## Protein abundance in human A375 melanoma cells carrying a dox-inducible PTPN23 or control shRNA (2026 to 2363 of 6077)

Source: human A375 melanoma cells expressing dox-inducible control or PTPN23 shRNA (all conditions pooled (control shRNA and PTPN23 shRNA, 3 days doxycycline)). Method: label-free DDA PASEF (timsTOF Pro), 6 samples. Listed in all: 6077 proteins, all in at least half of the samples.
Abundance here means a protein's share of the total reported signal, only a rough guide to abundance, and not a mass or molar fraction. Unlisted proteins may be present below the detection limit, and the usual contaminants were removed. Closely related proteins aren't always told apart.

2026. ADAM10 – Disintegrin and metalloproteinase domain-containing protein 10 [O14672] [63 ppm]
2027. POTEJ – POTE ankyrin domain family member J [P0CG39] [62 ppm]
2028. POGZ – Pogo transposable element with ZNF domain [Q7Z3K3] [62 ppm]
2029. EDC3 – Enhancer of mRNA-decapping protein 3 [Q96F86] [62 ppm]
2030. TP53I3 – Quinone oxidoreductase PIG3 [Q53FA7] [62 ppm]
2031. NCAPG2 – Condensin-2 complex subunit G2 [Q86XI2] [62 ppm]
2032. GGH – Gamma-glutamyl hydrolase [Q92820] [62 ppm]
2033. UBE2S – Ubiquitin-conjugating enzyme E2 S [Q16763] [62 ppm]
2034. COPZ1 – Coatomer subunit zeta-1 [P61923] [62 ppm]
2035. CUL5 – Cullin-5 [Q93034] [62 ppm]
2036. ABHD10 – Palmitoyl-protein thioesterase ABHD10, mitochondrial [Q9NUJ1] [62 ppm]
2037. BUD23 – 18S rRNA (guanine-N(7))-methyltransferase [O43709] [62 ppm]
2038. ATP5MG – ATP synthase F(0) complex subunit g, mitochondrial [O75964] [62 ppm]
2039. UBE4A – Ubiquitin conjugation factor E4 A [Q14139] [62 ppm]
2040. FKBP9 – Peptidyl-prolyl cis-trans isomerase FKBP9 [O95302] [62 ppm]
2041. NGDN – Neuroguidin [Q8NEJ9] [62 ppm]
2042. IPO8 – Importin-8 [O15397] [61 ppm]
2043. TOE1 – Target of EGR1 protein 1 [Q96GM8] [61 ppm]
2044. MTHFD1L – Monofunctional C1-tetrahydrofolate synthase, mitochondrial [Q6UB35] [61 ppm]
2045. ERLIN2 – Erlin-2 [O94905] [61 ppm]
2046. STXBP3 – Syntaxin-binding protein 3 [O00186] [61 ppm]
2047. ITSN2 – Intersectin-2 [Q9NZM3] [61 ppm]
2048. FKBP15 – FK506-binding protein 15 [Q5T1M5] [61 ppm]
2049. GPAT3 – Glycerol-3-phosphate acyltransferase 3 [Q53EU6] [61 ppm]
2050. CAMK2D – Calcium/calmodulin-dependent protein kinase type II subunit delta [Q13557] [61 ppm]
2051. HADH – Hydroxyacyl-coenzyme A dehydrogenase, mitochondrial [Q16836] [61 ppm]
2052. LACTB2 – Endoribonuclease LACTB2 [Q53H82] [61 ppm]
2053. PRPF38A – Pre-mRNA-splicing factor 38A [Q8NAV1] [61 ppm]
2054. LIG3 – DNA ligase 3 [P49916] [61 ppm]
2055. MAD1L1 – Mitotic spindle assembly checkpoint protein MAD1 [Q9Y6D9] [61 ppm]
2056. FASTKD2 – FAST kinase domain-containing protein 2, mitochondrial [Q9NYY8] [61 ppm]
2057. ABCC4 – ATP-binding cassette sub-family C member 4 [O15439] [61 ppm]
2058. YBX3 – Y-box-binding protein 3 [P16989] [61 ppm]
2059. SDAD1 – Protein SDA1 homolog [Q9NVU7] [61 ppm]
2060. CNN2 – Calponin-2 [Q99439] [61 ppm]
2061. COG6 – Conserved oligomeric Golgi complex subunit 6 [Q9Y2V7] [61 ppm]
2062. OSBPL9 – Oxysterol-binding protein-related protein 9 [Q96SU4] [60 ppm]
2063. TBRG4 – FAST kinase domain-containing protein 4 [Q969Z0] [60 ppm]
2064. CDH2 – Cadherin-2 [P19022] [60 ppm]
2065. ANP32E – Acidic leucine-rich nuclear phosphoprotein 32 family member E [Q9BTT0] [60 ppm]
2066. MAN2B1 – Lysosomal alpha-mannosidase [O00754] [60 ppm]
2067. ARID1A – AT-rich interactive domain-containing protein 1A [O14497] [60 ppm]
2068. MOV10 – Helicase MOV-10 [Q9HCE1] [60 ppm]
2069. TRRAP – Transformation/transcription domain-associated protein [Q9Y4A5] [60 ppm]
2070. MRPS7 – Small ribosomal subunit protein uS7m [Q9Y2R9] [60 ppm]
2071. HMBS – Porphobilinogen deaminase [P08397] [60 ppm]
2072. ENY2 – Transcription and mRNA export factor ENY2 [Q9NPA8] [60 ppm]
2073. DPY30 – Protein dpy-30 homolog [Q9C005] [60 ppm]
2074. LSS – Lanosterol synthase [P48449] [60 ppm]
2075. TOMM5 – Mitochondrial import receptor subunit TOM5 homolog [Q8N4H5] [60 ppm]
2076. TRAPPC3 – Trafficking protein particle complex subunit 3 [O43617] [60 ppm]
2077. MOCS3 – Adenylyltransferase and sulfurtransferase MOCS3 [O95396] [60 ppm]
2078. MRPL37 – Large ribosomal subunit protein mL37 [Q9BZE1] [60 ppm]
2079. ANK3 – Ankyrin-3 [Q12955] [60 ppm]
2080. VPS45 – Vacuolar protein sorting-associated protein 45 [Q9NRW7] [59 ppm]
2081. SYNE2 – Nesprin-2 [Q8WXH0] [59 ppm]
2082. ERBIN – Erbin [Q96RT1] [59 ppm]
2083. MRPS9 – Small ribosomal subunit protein uS9m [P82933] [59 ppm]
2084. RBM15 – RNA-binding protein 15 [Q96T37] [59 ppm]
2085. KIN – DNA/RNA-binding protein KIN17 [O60870] [59 ppm]
2086. MYO9B – Unconventional myosin-IXb [Q13459] [59 ppm]
2087. STAT3 – Signal transducer and activator of transcription 3 [P40763] [59 ppm]
2088. NUCB2 – Nucleobindin-2 [P80303] [59 ppm]
2089. ZC3H15 – Zinc finger CCCH domain-containing protein 15 [Q8WU90] [59 ppm]
2090. EXOSC4 – Exosome complex component RRP41 [Q9NPD3] [59 ppm]
2091. TRAPPC8 – Trafficking protein particle complex subunit 8 [Q9Y2L5] [59 ppm]
2092. ARHGEF18 – Rho guanine nucleotide exchange factor 18 [Q6ZSZ5] [59 ppm]
2093. LNPEP – Leucyl-cystinyl aminopeptidase [Q9UIQ6] [59 ppm]
2094. MLEC – Malectin [Q14165] [59 ppm]
2095. SLFN11 – Schlafen family member 11 [Q7Z7L1] [59 ppm]
2096. PIN1 – Peptidyl-prolyl cis-trans isomerase NIMA-interacting 1 [Q13526] [59 ppm]
2097. MRPS23 – Small ribosomal subunit protein mS23 [Q9Y3D9] [59 ppm]
2098. LDLR – Low-density lipoprotein receptor [P01130] [59 ppm]
2099. GSK3B – Glycogen synthase kinase-3 beta [P49841] [59 ppm]
2100. BICD2 – Protein bicaudal D homolog 2 [Q8TD16] [58 ppm]
2101. KPNA6 – Importin subunit alpha-7 [O60684] [58 ppm]
2102. MARCKS – Myristoylated alanine-rich C-kinase substrate [P29966] [58 ppm]
2103. TRAFD1 – TRAF-type zinc finger domain-containing protein 1 [O14545] [58 ppm]
2104. HSBP1 – Heat shock factor-binding protein 1 [O75506] [58 ppm]
2105. CC2D1A – Coiled-coil and C2 domain-containing protein 1A [Q6P1N0] [58 ppm]
2106. SF3B5 – Splicing factor 3B subunit 5 [Q9BWJ5] [58 ppm]
2107. ANKFY1 – Rabankyrin-5 [Q9P2R3] [58 ppm]
2108. TKFC – Triokinase/FMN cyclase [Q3LXA3] [58 ppm]
2109. MYADM – Myeloid-associated differentiation marker [Q96S97] [58 ppm]
2110. MON2 – Protein MON2 homolog [Q7Z3U7] [58 ppm]
2111. ARFGAP1 – ADP-ribosylation factor GTPase-activating protein 1 [Q8N6T3] [58 ppm]
2112. HLA-A – HLA class I histocompatibility antigen, A alpha chain [P04439] [58 ppm]
2113. PPP1R10 – Serine/threonine-protein phosphatase 1 regulatory subunit 10 [Q96QC0] [58 ppm]
2114. RAP1GDS1 – Rap1 GTPase-GDP dissociation stimulator 1 [P52306] [58 ppm]
2115. GPKOW – G-patch domain and KOW motifs-containing protein [Q92917] [58 ppm]
2116. PRIM1 – DNA primase small subunit [P49642] [58 ppm]
2117. PCID2 – PCI domain-containing protein 2 [Q5JVF3] [58 ppm]
2118. TPM1 – Tropomyosin alpha-1 chain [P09493] [58 ppm]
2119. DCAF13 – DDB1- and CUL4-associated factor 13 [Q9NV06] [58 ppm]
2120. SPART – Spartin [Q8N0X7] [58 ppm]
2121. PIP4K2C – Phosphatidylinositol 5-phosphate 4-kinase type-2 gamma [Q8TBX8] [57 ppm]
2122. HDAC1 – Histone deacetylase 1 [Q13547] [57 ppm]
2123. TMX2 – Thioredoxin-related transmembrane protein 2 [Q9Y320] [57 ppm]
2124. VAMP2 – Vesicle-associated membrane protein 2 [P63027] [57 ppm]
2125. NPC1 – NPC intracellular cholesterol transporter 1 [O15118] [57 ppm]
2126. MINPP1 – Multiple inositol polyphosphate phosphatase 1 [Q9UNW1] [57 ppm]
2127. FKBP5 – Peptidyl-prolyl cis-trans isomerase FKBP5 [Q13451] [57 ppm]
2128. TUBB2A – Tubulin beta-2A chain [Q13885] [57 ppm]
2129. SLC25A22 – Mitochondrial glutamate carrier 1 [Q9H936] [57 ppm]
2130. DDX50 – ATP-dependent RNA helicase DDX50 [Q9BQ39] [57 ppm]
2131. CDK4 – Cyclin-dependent kinase 4 [P11802] [57 ppm]
2132. NDUFC2 – NADH dehydrogenase [ubiquinone] 1 subunit C2 [O95298] [57 ppm]
2133. MLKL – Mixed lineage kinase domain-like protein [Q8NB16] [57 ppm]
2134. NCSTN – Nicastrin [Q92542] [57 ppm]
2135. DNAAF5 – Dynein axonemal assembly factor 5 [Q86Y56] [57 ppm]
2136. PPP4C – Serine/threonine-protein phosphatase 4 catalytic subunit [P60510] [57 ppm]
2137. MEMO1 – Protein MEMO1 [Q9Y316] [57 ppm]
2138. AASDHPPT – L-aminoadipate-semialdehyde dehydrogenase-phosphopantetheinyl transferase [Q9NRN7] [57 ppm]
2139. LTN1 – E3 ubiquitin-protein ligase listerin [O94822] [57 ppm]
2140. LSM8 – U6 snRNA-associated Sm-like protein LSm8 [O95777] [57 ppm]
2141. WDR82 – WD repeat-containing protein 82 [Q6UXN9] [57 ppm]
2142. C9orf78 – Splicing factor C9orf78 [Q9NZ63] [57 ppm]
2143. SCARB2 – Lysosome membrane protein 2 [Q14108] [57 ppm]
2144. UBFD1 – Ubiquitin domain-containing protein UBFD1 [O14562] [57 ppm]
2145. SPTLC1 – Serine palmitoyltransferase 1 [O15269] [56 ppm]
2146. WDR70 – WD repeat-containing protein 70 [Q9NW82] [56 ppm]
2147. COX5A – Cytochrome c oxidase subunit 5A, mitochondrial [P20674] [56 ppm]
2148. NDE1 – Nuclear distribution protein nudE homolog 1 [Q9NXR1] [56 ppm]
2149. YTHDF2 – YTH domain-containing family protein 2 [Q9Y5A9] [56 ppm]
2150. QSOX2 – Sulfhydryl oxidase 2 [Q6ZRP7] [56 ppm]
2151. ACBD3 – Golgi resident protein GCP60 [Q9H3P7] [56 ppm]
2152. GBA1 – Lysosomal acid glucosylceramidase [P04062] [56 ppm]
2153. TSG101 – Tumor susceptibility gene 101 protein [Q99816] [56 ppm]
2154. WDR74 – WD repeat-containing protein 74 [Q6RFH5] [56 ppm]
2155. FLOT1 – Flotillin-1 [O75955] [56 ppm]
2156. CRIM1 – Cysteine-rich motor neuron 1 protein [Q9NZV1] [56 ppm]
2157. THUMPD3 – tRNA (guanine(6)-N(2))-methyltransferase THUMP3 [Q9BV44] [56 ppm]
2158. UCHL3 – Ubiquitin carboxyl-terminal hydrolase isozyme L3 [P15374] [56 ppm]
2159. MED1 – Mediator of RNA polymerase II transcription subunit 1 [Q15648] [56 ppm]
2160. SUMO2 – Small ubiquitin-related modifier 2 [P61956] [56 ppm]
2161. ARF6 – ADP-ribosylation factor 6 [P62330] [56 ppm]
2162. RAB5A – Ras-related protein Rab-5A [P20339] [56 ppm]
2163. SUZ12 – Polycomb protein SUZ12 [Q15022] [56 ppm]
2164. CFAP20 – Cilia- and flagella-associated protein 20 [Q9Y6A4] [56 ppm]
2165. PPP1R7 – Protein phosphatase 1 regulatory subunit 7 [Q15435] [55 ppm]
2166. MAP1S – Microtubule-associated protein 1S [Q66K74] [55 ppm]
2167. HDGFL2 – Hepatoma-derived growth factor-related protein 2 [Q7Z4V5] [55 ppm]
2168. SDCBP – Syntenin-1 [O00560] [55 ppm]
2169. UCK2 – Uridine-cytidine kinase 2 [Q9BZX2] [55 ppm]
2170. CPA4 – Carboxypeptidase A4 [Q9UI42] [55 ppm]
2171. PPP1R8 – Nuclear inhibitor of protein phosphatase 1 [Q12972] [55 ppm]
2172. WBP2 – WW domain-binding protein 2 [Q969T9] [55 ppm]
2173. NDFIP1 – NEDD4 family-interacting protein 1 [Q9BT67] [55 ppm]
2174. ALDH16A1 – Aldehyde dehydrogenase family 16 member A1 [Q8IZ83] [55 ppm]
2175. BAX – Apoptosis regulator BAX [Q07812] [55 ppm]
2176. UBR1 – E3 ubiquitin-protein ligase UBR1 [Q8IWV7] [55 ppm]
2177. LIG1 – DNA ligase 1 [P18858] [55 ppm]
2178. COG4 – Conserved oligomeric Golgi complex subunit 4 [Q9H9E3] [55 ppm]
2179. THOC3 – THO complex subunit 3 [Q96J01] [55 ppm]
2180. ATP5MF – ATP synthase F(0) complex subunit f, mitochondrial [P56134] [55 ppm]
2181. ADPRS – ADP-ribosylhydrolase ARH3 [Q9NX46] [55 ppm]
2182. HAT1 – Histone acetyltransferase type B catalytic subunit [O14929] [55 ppm]
2183. HEXIM1 – Protein HEXIM1 [O94992] [55 ppm]
2184. ENO2 – Gamma-enolase [P09104] [55 ppm]
2185. LCMT1 – Leucine carboxyl methyltransferase 1 [Q9UIC8] [55 ppm]
2186. EPN1 – Epsin-1 [Q9Y6I3] [55 ppm]
2187. POLDIP3 – Polymerase delta-interacting protein 3 [Q9BY77] [55 ppm]
2188. GNA11 – Guanine nucleotide-binding protein subunit alpha-11 [P29992] [55 ppm]
2189. OXCT1 – Succinyl-CoA:3-ketoacid coenzyme A transferase 1, mitochondrial [P55809] [55 ppm]
2190. NT5DC2 – 5'-nucleotidase domain-containing protein 2 [Q9H857] [55 ppm]
2191. DYNC2H1 – Cytoplasmic dynein 2 heavy chain 1 [Q8NCM8] [55 ppm]
2192. QDPR – Dihydropteridine reductase [P09417] [55 ppm]
2193. MRPL11 – Large ribosomal subunit protein uL11m [Q9Y3B7] [55 ppm]
2194. OSBPL3 – Oxysterol-binding protein-related protein 3 [Q9H4L5] [54 ppm]
2195. BAZ2A – Bromodomain adjacent to zinc finger domain protein 2A [Q9UIF9] [54 ppm]
2196. COPS7A – COP9 signalosome complex subunit 7a [Q9UBW8] [54 ppm]
2197. AKAP8L – A-kinase anchor protein 8-like [Q9ULX6] [54 ppm]
2198. EMC2 – ER membrane protein complex subunit 2 [Q15006] [54 ppm]
2199. SYNM – Synemin [O15061] [54 ppm]
2200. BRD8 – Bromodomain-containing protein 8 [Q9H0E9] [54 ppm]
2201. OPA1 – Dynamin-like GTPase OPA1, mitochondrial [O60313] [54 ppm]
2202. ERGIC1 – Endoplasmic reticulum-Golgi intermediate compartment protein 1 [Q969X5] [54 ppm]
2203. GOLGA4 – Golgin subfamily A member 4 [Q13439] [54 ppm]
2204. RAB3GAP1 – Rab3 GTPase-activating protein catalytic subunit [Q15042] [54 ppm]
2205. POGLUT3 – Protein O-glucosyltransferase 3 [Q7Z4H8] [54 ppm]
2206. ARHGAP17 – Rho GTPase-activating protein 17 [Q68EM7] [54 ppm]
2207. PON2 – Serum paraoxonase/arylesterase 2 [Q15165] [54 ppm]
2208. SAMD9 – Sterile alpha motif domain-containing protein 9 [Q5K651] [54 ppm]
2209. GALE – UDP-glucose 4-epimerase [Q14376] [54 ppm]
2210. CRYZ – Quinone oxidoreductase [Q08257] [54 ppm]
2211. RBM17 – Splicing factor 45 [Q96I25] [54 ppm]
2212. SWAP70 – Switch-associated protein 70 [Q9UH65] [54 ppm]
2213. EPS15 – Epidermal growth factor receptor substrate 15 [P42566] [54 ppm]
2214. ME1 – NADP-dependent malic enzyme [P48163] [54 ppm]
2215. NHLRC2 – NHL repeat-containing protein 2 [Q8NBF2] [54 ppm]
2216. SRC – Proto-oncogene tyrosine-protein kinase Src [P12931] [54 ppm]
2217. NDUFA5 – NADH dehydrogenase [ubiquinone] 1 alpha subcomplex subunit 5 [Q16718] [54 ppm]
2218. ILKAP – Integrin-linked kinase-associated serine/threonine phosphatase 2C [Q9H0C8] [53 ppm]
2219. MORF4L1 – Mortality factor 4-like protein 1 [Q9UBU8] [53 ppm]
2220. KIF14 – Kinesin-like protein KIF14 [Q15058] [53 ppm]
2221. EXOC4 – Exocyst complex component 4 [Q96A65] [53 ppm]
2222. UQCR10 – Cytochrome b-c1 complex subunit 9 [Q9UDW1] [53 ppm]
2223. NUP54 – Nucleoporin p54 [Q7Z3B4] [53 ppm]
2224. CDIPT – CDP-diacylglycerol--inositol 3-phosphatidyltransferase [O14735] [53 ppm]
2225. FNBP4 – Formin-binding protein 4 [Q8N3X1] [53 ppm]
2226. DFFA – DNA fragmentation factor subunit alpha [O00273] [53 ppm]
2227. SPCS3 – Signal peptidase complex subunit 3 [P61009] [53 ppm]
2228. RPIA – Ribose-5-phosphate isomerase [P49247] [53 ppm]
2229. CLNS1A – Methylosome subunit pICln [P54105] [53 ppm]
2230. TCAF2 – TRPM8 channel-associated factor 2 [A6NFQ2] [53 ppm]
2231. SETDB1 – Histone-lysine N-methyltransferase SETDB1 [Q15047] [53 ppm]
2232. GTF2E2 – Transcription initiation factor IIE subunit beta [P29084] [53 ppm]
2233. OTUD6B – Deubiquitinase OTUD6B [Q8N6M0] [53 ppm]
2234. SSR1 – Translocon-associated protein subunit alpha [P43307] [53 ppm]
2235. CTCF – Transcriptional repressor CTCF [P49711] [53 ppm]
2236. CBX8 – Chromobox protein homolog 8 [Q9HC52] [53 ppm]
2237. NDUFB10 – NADH dehydrogenase [ubiquinone] 1 beta subcomplex subunit 10 [O96000] [53 ppm]
2238. PRPSAP2 – Phosphoribosyl pyrophosphate synthase-associated protein 2 [O60256] [53 ppm]
2239. EDF1 – Endothelial differentiation-related factor 1 [O60869] [53 ppm]
2240. ZCCHC3 – Zinc finger CCHC domain-containing protein 3 [Q9NUD5] [53 ppm]
2241. UBL5 – Ubiquitin-like protein 5 [Q9BZL1] [53 ppm]
2242. GSTM1 – Glutathione S-transferase Mu 1 [P09488] [52 ppm]
2243. PDCL3 – Phosducin-like protein 3 [Q9H2J4] [52 ppm]
2244. ATG3 – Ubiquitin-like-conjugating enzyme ATG3 [Q9NT62] [52 ppm]
2245. CUTA – Protein CutA [O60888] [52 ppm]
2246. LRRFIP1 – Leucine-rich repeat flightless-interacting protein 1 [Q32MZ4] [52 ppm]
2247. CXorf38 – Uncharacterized protein CXorf38 [Q8TB03] [52 ppm]
2248. DIP2B – Disco-interacting protein 2 homolog B [Q9P265] [52 ppm]
2249. WDCP – WD repeat and coiled-coil-containing protein [Q9H6R7] [52 ppm]
2250. OSBPL8 – Oxysterol-binding protein-related protein 8 [Q9BZF1] [52 ppm]
2251. CHID1 – Chitinase domain-containing protein 1 [Q9BWS9] [52 ppm]
2252. SLC30A5 – Proton-coupled zinc antiporter SLC30A5 [Q8TAD4] [52 ppm]
2253. CDC16 – Cell division cycle protein 16 homolog [Q13042] [52 ppm]
2254. LANCL2 – LanC-like protein 2 [Q9NS86] [52 ppm]
2255. VPS28 – Vacuolar protein sorting-associated protein 28 homolog [Q9UK41] [52 ppm]
2256. GCLM – Glutamate--cysteine ligase regulatory subunit [P48507] [52 ppm]
2257. SCFD1 – Sec1 family domain-containing protein 1 [Q8WVM8] [52 ppm]
2258. PURB – Transcriptional regulator protein Pur-beta [Q96QR8] [52 ppm]
2259. ADGRE5 – Adhesion G protein-coupled receptor E5 [P48960] [52 ppm]
2260. VCPIP1 – Deubiquitinating protein VCPIP1 [Q96JH7] [52 ppm]
2261. ATAD3B – ATPase family AAA domain-containing protein 3B [Q5T9A4] [52 ppm]
2262. THADA – tRNA (32-2'-O)-methyltransferase regulator THADA [Q6YHU6] [51 ppm]
2263. CDC123 – Translation initiation factor eIF2 assembly protein [O75794] [51 ppm]
2264. RUFY1 – RUN and FYVE domain-containing protein 1 [Q96T51] [51 ppm]
2265. SNX12 – Sorting nexin-12 [Q9UMY4] [51 ppm]
2266. SLC25A4 – ADP/ATP translocase 1 [P12235] [51 ppm]
2267. TRAPPC4 – Trafficking protein particle complex subunit 4 [Q9Y296] [51 ppm]
2268. SLC35B2 – Adenosine 3'-phospho 5'-phosphosulfate transporter 1 [Q8TB61] [51 ppm]
2269. TXNDC9 – Thioredoxin domain-containing protein 9 [O14530] [51 ppm]
2270. HTATSF1 – 17S U2 SnRNP complex component HTATSF1 [O43719] [51 ppm]
2271. NHERF2 – Na(+)/H(+) exchange regulatory cofactor NHE-RF2 [Q15599] [51 ppm]
2272. POLR3C – DNA-directed RNA polymerase III subunit RPC3 [Q9BUI4] [51 ppm]
2273. SEH1L – Nucleoporin SEH1 [Q96EE3] [51 ppm]
2274. VPS4B – Vacuolar protein sorting-associated protein 4B [O75351] [51 ppm]
2275. PXN – Paxillin [P49023] [51 ppm]
2276. ZC3H18 – Zinc finger CCCH domain-containing protein 18 [Q86VM9] [51 ppm]
2277. LSM4 – U6 snRNA-associated Sm-like protein LSm4 [Q9Y4Z0] [51 ppm]
2278. PPT1 – Palmitoyl-protein thioesterase 1 [P50897] [51 ppm]
2279. GTF3C3 – General transcription factor 3C polypeptide 3 [Q9Y5Q9] [51 ppm]
2280. PPM1F – Protein phosphatase 1F [P49593] [51 ppm]
2281. TMX4 – Thioredoxin-related transmembrane protein 4 [Q9H1E5] [51 ppm]
2282. NUBP1 – Cytosolic Fe-S cluster assembly factor NUBP1 [P53384] [51 ppm]
2283. EIF2B4 – Translation initiation factor eIF2B subunit delta [Q9UI10] [51 ppm]
2284. CCDC25 – Coiled-coil domain-containing protein 25 [Q86WR0] [51 ppm]
2285. MFAP1 – Microfibrillar-associated protein 1 [P55081] [50 ppm]
2286. SCD – Stearoyl-CoA desaturase [O00767] [50 ppm]
2287. RTF2 – Replication termination factor 2 [Q9BY42] [50 ppm]
2288. ARL1 – ADP-ribosylation factor-like protein 1 [P40616] [50 ppm]
2289. PPP2R5D – Serine/threonine-protein phosphatase 2A 56 kDa regulatory subunit delta isoform [Q14738] [50 ppm]
2290. SAAL1 – Protein SAAL1 [Q96ER3] [50 ppm]
2291. PSMF1 – Proteasome inhibitor PI31 subunit [Q92530] [50 ppm]
2292. STAG2 – Cohesin subunit SA-2 [Q8N3U4] [50 ppm]
2293. IGBP1 – Immunoglobulin-binding protein 1 [P78318] [50 ppm]
2294. SRRM1 – Serine/arginine repetitive matrix protein 1 [Q8IYB3] [50 ppm]
2295. IRF2BP1 – Interferon regulatory factor 2-binding protein 1 [Q8IU81] [50 ppm]
2296. NDUFAF3 – NADH dehydrogenase [ubiquinone] 1 alpha subcomplex assembly factor 3 [Q9BU61] [50 ppm]
2297. RNF114 – E3 ubiquitin-protein ligase RNF114 [Q9Y508] [50 ppm]
2298. NHERF1 – Na(+)/H(+) exchange regulatory cofactor NHE-RF1 [O14745] [50 ppm]
2299. INTS13 – Integrator complex subunit 13 [Q9NVM9] [50 ppm]
2300. EHBP1L1 – EH domain-binding protein 1-like protein 1 [Q8N3D4] [50 ppm]
2301. STRN – Striatin [O43815] [50 ppm]
2302. MRPL24 – Large ribosomal subunit protein uL24m [Q96A35] [50 ppm]
2303. LTV1 – Protein LTV1 homolog [Q96GA3] [50 ppm]
2304. SLC25A5 – ADP/ATP translocase 2 [P05141] [50 ppm]
2305. DNM1 – Dynamin-1 [Q05193] [50 ppm]
2306. MFSD12 – Major facilitator superfamily domain-containing protein 12 [Q6NUT3] [50 ppm]
2307. MAP4K4 – Mitogen-activated protein kinase kinase kinase kinase 4 [O95819] [50 ppm]
2308. STT3B – Dolichyl-diphosphooligosaccharide--protein glycosyltransferase subunit STT3B [Q8TCJ2] [50 ppm]
2309. DNAJB6 – DnaJ homolog subfamily B member 6 [O75190] [50 ppm]
2310. HPS6 – BLOC-2 complex member HPS6 [Q86YV9] [49 ppm]
2311. PPP4R3A – Serine/threonine-protein phosphatase 4 regulatory subunit 3A [Q6IN85] [49 ppm]
2312. FRYL – Protein furry homolog-like [O94915] [49 ppm]
2313. KIF15 – Kinesin-like protein KIF15 [Q9NS87] [49 ppm]
2314. PIH1D1 – PIH1 domain-containing protein 1 [Q9NWS0] [49 ppm]
2315. SLAIN2 – SLAIN motif-containing protein 2 [Q9P270] [49 ppm]
2316. ALDH3A2 – Aldehyde dehydrogenase family 3 member A2 [P51648] [49 ppm]
2317. MAP1LC3B – Microtubule-associated protein 1 light chain 3 beta [Q9GZQ8] [49 ppm]
2318. FMNL2 – Formin-like protein 2 [Q96PY5] [49 ppm]
2319. AATF – Protein AATF [Q9NY61] [49 ppm]
2320. POLA2 – DNA polymerase alpha subunit B [Q14181] [49 ppm]
2321. PELO – Protein pelota homolog [Q9BRX2] [49 ppm]
2322. NDUFA4 – Cytochrome c oxidase subunit NDUFA4 [O00483] [49 ppm]
2323. ATE1 – Arginyl-tRNA--protein transferase 1 [O95260] [49 ppm]
2324. SUMO1 – Small ubiquitin-related modifier 1 [P63165] [49 ppm]
2325. AP2S1 – AP-2 complex subunit sigma [P53680] [49 ppm]
2326. BCAR3 – Breast cancer anti-estrogen resistance protein 3 [O75815] [49 ppm]
2327. TTI1 – TELO2-interacting protein 1 homolog [O43156] [49 ppm]
2328. NOP16 – Nucleolar protein 16 [Q9Y3C1] [49 ppm]
2329. AKT1 – RAC-alpha serine/threonine-protein kinase [P31749] [49 ppm]
2330. FAM98A – Protein FAM98A [Q8NCA5] [49 ppm]
2331. CDC42BPB – Serine/threonine-protein kinase MRCK beta [Q9Y5S2] [49 ppm]
2332. RIOK2 – Serine/threonine-protein kinase RIO2 [Q9BVS4] [49 ppm]
2333. FAM91A1 – Protein FAM91A1 [Q658Y4] [49 ppm]
2334. RBM15B – Putative RNA-binding protein 15B [Q8NDT2] [49 ppm]
2335. QTRT1 – Queuine tRNA-ribosyltransferase catalytic subunit 1 [Q9BXR0] [48 ppm]
2336. TRUB2 – Pseudouridylate synthase TRUB2, mitochondrial [O95900] [48 ppm]
2337. SOX10 – Transcription factor SOX-10 [P56693] [48 ppm]
2338. ERCC4 – DNA repair endonuclease XPF [Q92889] [48 ppm]
2339. PGRMC1 – Membrane-associated progesterone receptor component 1 [O00264] [48 ppm]
2340. IST1 – IST1 homolog [P53990] [48 ppm]
2341. SYPL1 – Synaptophysin-like protein 1 [Q16563] [48 ppm]
2342. SNAP23 – Synaptosomal-associated protein 23 [O00161] [48 ppm]
2343. NT5C2 – Cytosolic purine 5'-nucleotidase [P49902] [48 ppm]
2344. SUGP2 – SURP and G-patch domain-containing protein 2 [Q8IX01] [48 ppm]
2345. MPDU1 – Mannose-P-dolichol utilization defect 1 protein [O75352] [48 ppm]
2346. UQCRB – Cytochrome b-c1 complex subunit 7 [P14927] [48 ppm]
2347. RBM27 – RNA-binding protein 27 [Q9P2N5] [48 ppm]
2348. CNNM3 – Metal transporter CNNM3 [Q8NE01] [48 ppm]
2349. MAK16 – Protein MAK16 homolog [Q9BXY0] [48 ppm]
2350. RIF1 – Telomere-associated protein RIF1 [Q5UIP0] [48 ppm]
2351. URB2 – Unhealthy ribosome biogenesis protein 2 homolog [Q14146] [48 ppm]
2352. HTT – Huntingtin [P42858] [48 ppm]
2353. WDR4 – tRNA (guanine-N(7)-)-methyltransferase non-catalytic subunit WDR4 [P57081] [48 ppm]
2354. RIPOR1 – Rho family-interacting cell polarization regulator 1 [Q6ZS17] [48 ppm]
2355. PLOD2 – Procollagen-lysine,2-oxoglutarate 5-dioxygenase 2 [O00469] [48 ppm]
2356. ITGAV – Integrin alpha-V [P06756] [48 ppm]
2357. ANKRD52 – Serine/threonine-protein phosphatase 6 regulatory ankyrin repeat subunit C [Q8NB46] [48 ppm]
2358. NPC2 – NPC intracellular cholesterol transporter 2 [P61916] [48 ppm]
2359. DPM1 – Dolichol-phosphate mannosyltransferase subunit 1 [O60762] [48 ppm]
2360. LSM7 – U6 snRNA-associated Sm-like protein LSm7 [Q9UK45] [48 ppm]
2361. MT-ATP6 – ATP synthase F(0) complex subunit a [P00846] [48 ppm]
2362. RPL7L1 – Ribosomal protein uL30-like [Q6DKI1] [48 ppm]
2363. DBR1 – Lariat debranching enzyme [Q9UK59] [48 ppm]